## ucr-1 – Cytochrome b-c1 complex subunit 2, mitochondrial in Neurospora crassa

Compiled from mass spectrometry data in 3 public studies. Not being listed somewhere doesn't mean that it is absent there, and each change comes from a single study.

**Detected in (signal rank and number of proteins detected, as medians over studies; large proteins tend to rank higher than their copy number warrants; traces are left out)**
- cultured cells	no. 140 of 3200 (2 studies, 100 to 180)
- conidia	no. 190 of 3600 (1 study)
- mycelium	no. 270 of 3600 (1 study)